# glmU, Bifunctional protein GlmU, Pseudomonas aeruginosa [Q9HT22]

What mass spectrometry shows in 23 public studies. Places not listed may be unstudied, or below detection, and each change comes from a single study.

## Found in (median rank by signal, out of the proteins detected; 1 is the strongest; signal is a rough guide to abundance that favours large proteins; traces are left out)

  cultured cells (Pseudomonas aeruginosa with Pseudomonas phage WCHPA-P1)	#490 of 3400 (1 study)
  intracellular in epithelial cells (Pseudomonas aeruginosa with Homo sapiens)	#620 of 4200 (1 study)
  cultured cells (Pseudomonas aeruginosa with Pseudomonas phage phiKZ)	#560 of 3000 (2 studies, 540 to 590)
  cultured cells	#530 of 2600 (20 studies, middle half 350 to 570)

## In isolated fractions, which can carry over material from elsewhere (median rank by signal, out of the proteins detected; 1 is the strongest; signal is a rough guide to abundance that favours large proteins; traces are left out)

  cultured cells, culture medium	#100 of 350 (1 study)
  cultured cells, membranes	#960 of 3600 (1 study)

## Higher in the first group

  nutrient-replete growth vs 48 h nitrogen starvation — Pseudomonas aeruginosa UCBPP-PA14 cells in MOPS minimal medium — 1.6x (n=4)